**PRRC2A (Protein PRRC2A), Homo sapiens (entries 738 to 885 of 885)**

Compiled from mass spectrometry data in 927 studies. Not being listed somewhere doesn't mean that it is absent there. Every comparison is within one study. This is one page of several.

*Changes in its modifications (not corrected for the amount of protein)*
* S1219 phosphorylation (P48634): SCF (30 min) vs untreated, in human skin-derived mast cells cultured from foreskin tissue: 6.4x higher (n=3)
* S1219 phosphorylation (P48634): MRTX1257 (24 h) vs DMSO, in human SW837 colorectal cancer cells: 1.5x lower (n=4)
* S1219 phosphorylation (P48634): trametinib (1 µM, 2 h) vs DMSO, in human WM239a melanoma cells stably expressing BRAF V600E: 2.2x lower (n=4)
* S1226 phosphorylation (P48634): vvDD-IL2 vaccinia virus infection vs mock, in human PANC-1 pancreatic carcinoma cells: 1.6x higher (n=4)
* S1314 phosphorylation (P48634): vvDD-IL2 vaccinia virus infection vs mock, in human PANC-1 pancreatic carcinoma cells: 1.5x higher (n=4)
* S1386 phosphorylation (P48634): HBSS starvation (1 h) vs fed DMEM, in human A549 cells: 1.9x lower (n=6)
* S1386 phosphorylation (P48634): 2 µM rosiglitazone vs solvent control, in differentiated human SGBS adipocytes at day 12: 2.1x higher (n=4)
* S1386 phosphorylation (P48634): differentiated adipocytes (solvent) vs preadipocytes, in differentiated human SGBS adipocytes at day 12 vs human SGBS preadipocytes: 2.2x lower (n=4)
* S1407 phosphorylation (P48634): vvDD-IL2 vaccinia virus infection vs mock, in human PANC-1 pancreatic carcinoma cells: 2.3x higher (n=4)
* S1411 phosphorylation (P48634): vvDD-IL2 vaccinia virus infection vs mock, in human PANC-1 pancreatic carcinoma cells: 2.6x higher (n=4)
* S1435 phosphorylation (P48634): 30 min anti-IgM stimulation vs unstimulated, both with DMSO solvent, in human BL-2 Burkitt lymphoma cells: 1.5x lower (n=2)
* S1489 phosphorylation (P48634): DYRK1B-SFB overexpression (doxycycline, 36 h) vs DYRK1B control line, in human RPE1 epithelial cells: 2.1x higher (n=2)
* S1511 phosphorylation (P48634): 10% serum (10 min) vs untreated, in human ML-1 cells: 2.9x lower (n=4)
* S1525 phosphorylation (P48634): 10% serum (10 min) vs untreated, in human cardiac myocytes (HCM) in culture: 27x lower (n=4)
* S160 phosphorylation (P48634): USP7 inhibitor (4 h) vs untreated, in human retinal pigment epithelial cells: 1.8x higher (n=2)
* S160 phosphorylation (P48634): okadaic acid vs untreated, in human retinal pigment epithelial cells: 3.9x higher (n=3)
* S160 phosphorylation (P48634): DYRK1B-SFB overexpression (doxycycline, 36 h) vs DYRK1B control line, in human RPE1 epithelial cells: 1.4x higher (n=2)
* S166 phosphorylation (P48634): 10% serum (10 min) vs untreated, in human cardiac myocytes (HCM) in culture: 1.5x higher (n=4)
* S166 phosphorylation (P48634): 10% serum (10 min) vs untreated, in human DLD-1 cells: 4x higher (n=4)
* S166 phosphorylation (P48634): Salmonella infection (30 min) vs uninfected, in human HCT116 cells: 7.7x higher (n=3)
* S166 phosphorylation (P48634): Salmonella infection (2 h) vs uninfected, in human HCT116 cells: 2.4x higher (n=3)
* S166 phosphorylation (P48634): Salmonella infection for 2 h vs 30 min, in human HCT116 cells: 2.8x lower (n=3)
* S166 phosphorylation (P48634): okadaic acid vs untreated, in human retinal pigment epithelial cells: 1.9x higher (n=3)
* S166 phosphorylation (P48634): TNF (15 min) vs untreated, in human U937 cells (control clones): 3.3x higher (n=7)
* S1670 phosphorylation (P48634): MRTX1257 (24 h) vs DMSO, in human MIA PaCa-2 pancreatic cancer cells: 1.4x lower (n=4)
* S1670 phosphorylation (P48634): copanlisib (24 h) vs vehicle control (24 h), in human pancreatic ductal adenocarcinoma cells: 2.2x lower (n=3)
* S1670 phosphorylation (P48634): copanlisib plus subasumstat (24 h) vs vehicle control (24 h), in human pancreatic ductal adenocarcinoma cells: 2x lower (n=3)
* S1670 phosphorylation (P48634): okadaic acid vs untreated, in human retinal pigment epithelial cells: 1.3x lower (n=3)
* S1671 phosphorylation (P48634): okadaic acid vs untreated, in human retinal pigment epithelial cells: 1.5x lower (n=3)
* S1778 phosphorylation (P48634): okadaic acid vs untreated, in human retinal pigment epithelial cells: 4.6x higher (n=3)
* S1788 phosphorylation (P48634): 30 min anti-IgM stimulation vs unstimulated, both with DMSO solvent, in human BL-2 Burkitt lymphoma cells: 1.4x higher (n=2)
* S1788 phosphorylation (P48634): 10% serum (10 min) vs untreated, in human DLD-1 cells: 6.9x higher (n=4)
* S1788 phosphorylation (P48634): 10% serum (10 min) vs untreated, in human HepG2 cells: 2.3x higher (n=4)
* S1788 phosphorylation (P48634): 10% serum (10 min) vs untreated, in human ML-1 cells: 1.9x higher (n=4)
* S192 phosphorylation (P48634): vvDD-IL2 vaccinia virus infection vs mock, in human PANC-1 pancreatic carcinoma cells: 2.3x higher (n=4)
* S198 phosphorylation (P48634): 10% serum (10 min) vs untreated, in human DLD-1 cells: 22x higher (n=4)
* S2 phosphorylation (P48634): 4 days vs 0 min of differentiation, in human pluripotent stem cells differentiating into cerebral organoids: 1.4x lower (n=4)
* S2036 phosphorylation (P48634): 30 min anti-IgM stimulation vs unstimulated, both with DMSO solvent, in human BL-2 Burkitt lymphoma cells: 2.1x lower (n=2)
* S2036 phosphorylation (P48634): 10% serum (10 min) vs untreated, in human HaCaT cells: 3x higher (n=4)
* S204 phosphorylation (P48634): 10% serum (10 min) vs untreated, in human cardiac myocytes (HCM) in culture: 1.9x lower (n=4)
* S2044 phosphorylation (P48634): 10% serum (10 min) vs untreated, in human DLD-1 cells: 8x higher (n=4)
* S2113 phosphorylation (P48634): 10% serum (10 min) vs untreated, in human cardiac myocytes (HCM) in culture: 1.8x higher (n=4)
* S2113 phosphorylation (P48634): 10% serum (10 min) vs untreated, in human HaCaT cells: 1.8x lower (n=4)
* S2113 phosphorylation (P48634): DYRK1A(WT)-SFB overexpression vs parental, in human RPE-1 retinal pigment epithelial cells: 1.6x lower (n=4)
* S2113 phosphorylation (P48634): kinase-dead DYRK1A(K188R)-SFB vs wild-type DYRK1A-SFB overexpression, in human RPE-1 retinal pigment epithelial cells: 1.8x higher (n=4)
* S2113 phosphorylation (P48634): 8 days vs 0 min of differentiation, in human pluripotent stem cells differentiating into cerebral organoids: 1.3x lower (n=4)
* S342 and/or S350 phosphorylation (P48634): okadaic acid vs untreated, in human retinal pigment epithelial cells: 1.5x lower (n=3)
* S342 and/or S350 phosphorylation (P48634): 2 µM rosiglitazone vs solvent control, in differentiated human SGBS adipocytes at day 12: 3.2x higher (n=4)
* S342 and/or S350 phosphorylation (P48634): differentiated adipocytes (solvent) vs preadipocytes, in differentiated human SGBS adipocytes at day 12 vs human SGBS preadipocytes: 4x lower (n=4)
* S363 phosphorylation (P48634): cisplatin for 24 h vs untreated, V5 control cells, in human OVCAR5 ovarian cancer cells: 2.9x higher (n=4)
* S363 phosphorylation (P48634): cisplatin for 24 h vs untreated, V5-CT45 cells, in human OVCAR5 ovarian cancer cells: 2.5x higher (n=4)
* S365 phosphorylation (P48634): brigatinib (2.5 µM, 24 h) vs untreated, in human OVCAR-8 ovarian cancer cells: 1.4x lower (n=3)
* S380 phosphorylation (P48634): SARS-CoV-2 infection (24 h) vs mock, in human A549-ACE2 cells: 2x higher (n=3)
* S380 phosphorylation (P48634): 10% serum (10 min) vs untreated, in human DLD-1 cells: 1.6x lower (n=4)
* S380 phosphorylation (P48634): MRTX1257 (72 h) vs DMSO, in human NCI-H358 lung cancer cells: 1.3x lower (n=4)
* S380 phosphorylation (P48634): okadaic acid vs untreated, in human retinal pigment epithelial cells: 1.5x lower (n=3)
* S380 phosphorylation (P48634): kinase-dead DYRK1A(K188R)-SFB vs wild-type DYRK1A-SFB overexpression, in human RPE-1 retinal pigment epithelial cells: 1.3x lower (n=4)
* S380 phosphorylation (P48634): differentiated adipocytes (solvent) vs preadipocytes, in differentiated human SGBS adipocytes at day 12 vs human SGBS preadipocytes: 1.9x higher (n=4)
* S383 phosphorylation (P48634): differentiated adipocytes (solvent) vs preadipocytes, in differentiated human SGBS adipocytes at day 12 vs human SGBS preadipocytes: 2.1x higher (n=4)
* S383 phosphorylation (P48634): LB-100 (4 µM, 12 h) vs untreated, in human SW-480 colorectal adenocarcinoma cells: 4.3x higher (n=4)
* S456 phosphorylation (P48634): 30 min anti-IgM stimulation vs unstimulated, both with DMSO solvent, in human BL-2 Burkitt lymphoma cells: 1.4x higher (n=2)
* S456 phosphorylation (P48634): CRP-XL (10 µg/ml, 5 min) vs resting, in washed blood platelets from healthy adult volunteers: 2.4x higher (n=5)
* S456 phosphorylation (P48634): 10% serum (10 min) vs untreated, in human DLD-1 cells: 10x higher (n=4)
* S456 phosphorylation (P48634): MRTX1257 (24 h) vs DMSO, in human NCI-H358 lung cancer cells: 1.4x lower (n=4)
* S456 phosphorylation (P48634): 10% serum (10 min) vs untreated, in human HaCaT cells: 6.5x higher (n=4)
* S456 phosphorylation (P48634): glucagon vs vehicle, in human hepatocellular carcinoma cells, phosphopeptide-enriched: 22x higher (n=4)
* S456 phosphorylation (P48634): 10% serum (10 min) vs untreated, in human MIA PaCa-2 cells: 2.6x higher (n=4)
* S456 phosphorylation (P48634): 10% serum (10 min) vs untreated, in human ML-1 cells: 1.7x higher (n=4)
* S456 phosphorylation (P48634): vvDD-IL2 vaccinia virus infection vs mock, in human PANC-1 pancreatic carcinoma cells: 1.4x lower (n=4)
* S456 phosphorylation (P48634): okadaic acid vs untreated, in human retinal pigment epithelial cells: 1.4x higher (n=3)
* S456 phosphorylation (P48634): DYRK1B-SFB overexpression (doxycycline, 36 h) vs DYRK1B control line, in human RPE1 epithelial cells: 2.6x higher (n=2)
* S456 phosphorylation (P48634): differentiated adipocytes (solvent) vs preadipocytes, in differentiated human SGBS adipocytes at day 12 vs human SGBS preadipocytes: quantified only in preadipocytes (n=4)
* S456 phosphorylation (P48634): 8 days vs 0 min of differentiation, in human pluripotent stem cells differentiating into cerebral organoids: 1.6x higher (n=4)
* S456 phosphorylation (P48634): LB-100 (4 µM, 12 h) vs untreated, in human SW-480 colorectal adenocarcinoma cells: quantified only in LB-100 (n=4)
* S457 phosphorylation (P48634): differentiated adipocytes (solvent) vs preadipocytes, in differentiated human SGBS adipocytes at day 12 vs human SGBS preadipocytes: quantified only in preadipocytes (n=4)
* S759 phosphorylation (P48634): CT45 siRNA vs control siRNA, carboplatin, in human 59M ovarian cancer cells: quantified only in siCtrl carboplatin (n=4)
* S759 phosphorylation (P48634): okadaic acid vs untreated, in human retinal pigment epithelial cells: 1.5x higher (n=3)
* S759 phosphorylation (P48634): DYRK1A(WT)-SFB overexpression vs parental, in human RPE-1 retinal pigment epithelial cells: 1.5x higher (n=4)
* S759 phosphorylation (P48634): kinase-dead DYRK1A(K188R)-SFB vs wild-type DYRK1A-SFB overexpression, in human RPE-1 retinal pigment epithelial cells: 1.5x lower (n=4)
* S761 phosphorylation (P48634): MRTX1257 (24 h) vs DMSO, in human NCI-H358 lung cancer cells: 1.4x lower (n=4)
* S761 phosphorylation (P48634): monkeypox virus infection (12 h) vs mock, in human foreskin fibroblast HFF-1 cells: 1.8x higher (n=5)
* S761 phosphorylation (P48634): monkeypox virus infection (24 h) vs mock, in human foreskin fibroblast HFF-1 cells: 1.8x higher (n=5)
* S761 phosphorylation (P48634): activation for 6 h vs unstimulated, in human Jurkat T cells: 1.5x higher (n=3)
* S761 phosphorylation (P48634): 500 nM HSND80 (4 h) vs DMSO, in human MDA-MB-231 breast cancer cells: 1.8x lower (n=4)
* S761 phosphorylation (P48634): copanlisib plus subasumstat (24 h) vs vehicle control (24 h), in human pancreatic ductal adenocarcinoma cells: 1.6x lower (n=3)
* S761 phosphorylation (P48634): DYRK1A(WT)-SFB overexpression vs parental, in human RPE-1 retinal pigment epithelial cells: 1.5x higher (n=4)
* S761 phosphorylation (P48634): kinase-dead DYRK1A(K188R)-SFB vs wild-type DYRK1A-SFB overexpression, in human RPE-1 retinal pigment epithelial cells: 1.3x lower (n=4)
* S761 phosphorylation (P48634): SCF (8 min) vs untreated, in human skin-derived mast cells cultured from skin: 7.4x higher (n=3)
* S761 phosphorylation (P48634): SCF (30 min) vs untreated, in human skin-derived mast cells cultured from skin: 7.2x higher (n=3)
* S761 phosphorylation (P48634): SCF (8 min) vs untreated, in human skin-derived mast cells cultured from foreskin tissue: 7.5x higher (n=3)
* S761 phosphorylation (P48634): SCF (30 min) vs untreated, in human skin-derived mast cells cultured from foreskin tissue: 7.2x higher (n=3)
* S761 phosphorylation (P48634): LB-100 (4 µM, 12 h) vs untreated, in human SW-480 colorectal adenocarcinoma cells: 1.8x higher (n=4)
* S764 phosphorylation (P48634): 2 µM rosiglitazone vs solvent control, in differentiated human SGBS adipocytes at day 12: 1.8x higher (n=4)
* S808 phosphorylation (P48634): hypoxia and glucose deprivation vs normoxia and glucose-replete, in human 5637 bladder cancer cells: 1.6x lower (n=3)
* S808 phosphorylation (P48634): calcium ionophore-derived EVs (30 min) vs PBS, in human HMEC-1 microvascular endothelial cells: 1.5x higher (n=3)
* S808 phosphorylation (P48634): MRTX1257 (24 h) vs DMSO, in human MIA PaCa-2 pancreatic cancer cells: 2.1x lower (n=4)
* S808 phosphorylation (P48634): cisplatin for 24 h vs untreated, V5-CT45 cells, in human OVCAR5 ovarian cancer cells: 2.3x lower (n=4)
* S808 phosphorylation (P48634): vvDD-IL2 vaccinia virus infection vs mock, in human PANC-1 pancreatic carcinoma cells: 1.4x lower (n=4)
* S808 phosphorylation (P48634): USP7 inhibitor (2 h) vs untreated, in human retinal pigment epithelial cells: 1.3x higher (n=3)
* S808 phosphorylation (P48634): USP7 inhibitor (4 h) vs untreated, in human retinal pigment epithelial cells: 1.4x higher (n=2)
* S808 phosphorylation (P48634): SCF (30 min) vs untreated, in human skin-derived mast cells cultured from skin: 2.4x higher (n=3)
* S808 phosphorylation (P48634): SCF (30 min) vs untreated, in human skin-derived mast cells cultured from foreskin tissue: 2.4x higher (n=3)
* S920 phosphorylation (P48634): bFGF (50 ng/ml, 5 min) vs PBS, both with DMSO pretreatment, in human D425 medulloblastoma cells: 1.5x higher (n=3)
* S920 phosphorylation (P48634): 8 days vs 0 min of differentiation, in human pluripotent stem cells differentiating into cerebral organoids: 2.8x higher (n=4)
* S933 phosphorylation (P48634): DYRK1B-SFB overexpression (doxycycline, 36 h) vs DYRK1B control line, in human RPE1 epithelial cells: 1.8x higher (n=2)
* T1087 phosphorylation (P48634): differentiated adipocytes (solvent) vs preadipocytes, in differentiated human SGBS adipocytes at day 12 vs human SGBS preadipocytes: 2.3x lower (n=4)
* T1087 phosphorylation (P48634): MRTX1257 (24 h) vs DMSO, in human SW837 colorectal cancer cells: 1.3x higher (n=4)
* T1087 phosphorylation (P48634): MRTX1257 (72 h) vs DMSO, in human SW837 colorectal cancer cells: 1.9x higher (n=4)
* T1108 phosphorylation (P48634): lapatinib (24 h) vs DMSO, in human OE19 oesophageal adenocarcinoma cells: 1.9x higher (n=3)
* T1126 phosphorylation (P48634): 2 µM rosiglitazone vs solvent control, in differentiated human SGBS adipocytes at day 12: 2.8x higher (n=4)
* T1126 phosphorylation (P48634): differentiated adipocytes (solvent) vs preadipocytes, in differentiated human SGBS adipocytes at day 12 vs human SGBS preadipocytes: 4x higher (n=4)
* T1347 phosphorylation (P48634): 30 min anti-IgM stimulation vs unstimulated, both with DMSO solvent, in human BL-2 Burkitt lymphoma cells: 1.3x higher (n=2)
* T1347 phosphorylation (P48634): 10% serum (10 min) vs untreated, in human cardiac myocytes (HCM) in culture: 5.3x higher (n=4)
* T1347 phosphorylation (P48634): 10% serum (10 min) vs untreated, in human DLD-1 cells: 1.6x higher (n=4)
* T1347 phosphorylation (P48634): 10% serum (10 min) vs untreated, in human ML-1 cells: 1.8x higher (n=4)
* T1347 phosphorylation (P48634): vvDD-IL2 vaccinia virus infection vs mock, in human PANC-1 pancreatic carcinoma cells: 1.9x lower (n=4)
* T1347 phosphorylation (P48634): kinase-dead DYRK1A(K188R)-SFB vs wild-type DYRK1A-SFB overexpression, in human RPE-1 retinal pigment epithelial cells: 1.6x higher (n=4)
* T1347 phosphorylation (P48634): LB-100 (4 µM, 12 h) vs untreated, in human SW-480 colorectal adenocarcinoma cells: 2.4x higher (n=4)
* T1347 phosphorylation (P48634): MRTX1257 (24 h) vs DMSO, in human SW837 colorectal cancer cells: 1.4x lower (n=4)
* T1353 phosphorylation (P48634): HBSS starvation (1 h) vs fed DMEM, in human A549 cells: 2x lower (n=6)
* T172 phosphorylation (P48634): CRP-XL (10 µg/ml, 5 min) vs resting, in washed blood platelets from healthy adult volunteers: 2.5x higher (n=5)
* T2076 phosphorylation (P48634): 30 min anti-IgM stimulation vs unstimulated, both with DMSO solvent, in human BL-2 Burkitt lymphoma cells: 2.3x lower (n=2)
* T2076 phosphorylation (P48634): 10% serum (10 min) vs untreated, in human HaCaT cells: 2.6x lower (n=4)
* T387 phosphorylation (P48634): 30 min anti-IgM stimulation vs unstimulated, both with DMSO solvent, in human BL-2 Burkitt lymphoma cells: 2.5x higher (n=2)
* T387 phosphorylation (P48634): okadaic acid vs untreated, in human retinal pigment epithelial cells: 1.5x higher (n=3)
* T517 phosphorylation (P48634): 10% serum (10 min) vs untreated, in human BT-474 cells: 2.2x lower (n=4)
* T609 phosphorylation (P48634): FGF4 (1 h) vs untreated, in human MCF-7 breast cancer cells: 4.5x lower (n=3)
* T610 phosphorylation (P48634): 30 min anti-IgM stimulation vs unstimulated, both with DMSO solvent, in human BL-2 Burkitt lymphoma cells: 1.5x higher (n=2)
* T782 phosphorylation (P48634): CT45 siRNA vs control siRNA, untreated, in human 59M ovarian cancer cells: 1.7x lower (n=4)
* T782 phosphorylation (P48634): 30 min anti-IgM stimulation vs unstimulated, both with DMSO solvent, in human BL-2 Burkitt lymphoma cells: 1.7x lower (n=2)
* T782 phosphorylation (P48634): 10% serum (10 min) vs untreated, in human cardiac myocytes (HCM) in culture: 1.6x lower (n=4)
* T782 phosphorylation (P48634): bFGF (50 ng/ml, 5 min) vs PBS, both with DMSO pretreatment, in human D425 medulloblastoma cells: 1.3x higher (n=3)
* T782 phosphorylation (P48634): 10% serum (10 min) vs untreated, in human DLD-1 cells: 2x lower (n=4)
* T782 phosphorylation (P48634): MRTX1257 (72 h) vs DMSO, in human NCI-H358 lung cancer cells: 1.4x higher (n=4)
* T782 phosphorylation (P48634): 10% serum (10 min) vs untreated, in human HaCaT cells: 2.4x lower (n=4)
* T782 phosphorylation (P48634): FGF4 (1 h) vs untreated, in human MCF-7 breast cancer cells: 3.9x lower (n=3)
* T782 phosphorylation (P48634): vvDD-IL2 vaccinia virus infection vs mock, in human PANC-1 pancreatic carcinoma cells: 2.7x lower (n=4)
* T782 phosphorylation (P48634): okadaic acid vs untreated, in human retinal pigment epithelial cells: 1.9x higher (n=3)
* T782 phosphorylation (P48634): 2 µM rosiglitazone vs solvent control, in differentiated human SGBS adipocytes at day 12: quantified only in rosiglitazone (n=4)
* T782 phosphorylation (P48634): differentiated adipocytes (solvent) vs preadipocytes, in differentiated human SGBS adipocytes at day 12 vs human SGBS preadipocytes: quantified only in preadipocytes (n=4)
* T782 phosphorylation (P48634): 4 days vs 0 min of differentiation, in human pluripotent stem cells differentiating into cerebral organoids: 1.4x lower (n=4)
* T782 phosphorylation (P48634): lipid-tethered Siglec-9 glycopolypeptide vs vehicle, both with LPS for 5 min, in CMAS knockout THP-1 macrophages stimulated with LPS: 1.6x lower (n=3)
* T807 phosphorylation (P48634): 30 min anti-IgM stimulation vs unstimulated, both with DMSO solvent, in human BL-2 Burkitt lymphoma cells: 1.7x higher (n=2)
* T825 phosphorylation (P48634): 10% serum (10 min) vs untreated, in human DLD-1 cells: 2.3x lower (n=4)
* T825 phosphorylation (P48634): 10% serum (10 min) vs untreated, in human HaCaT cells: 41x lower (n=4)
* T825 phosphorylation (P48634): vvDD-IL2 vaccinia virus infection vs mock, in human PANC-1 pancreatic carcinoma cells: 1.7x lower (n=4)
* T997 phosphorylation (P48634): 10% serum (10 min) vs untreated, in human cardiac myocytes (HCM) in culture: 2.2x higher (n=4)
* Y834 phosphorylation (P48634): 10% serum (10 min) vs untreated, in human MIA PaCa-2 cells: 29x higher (n=4)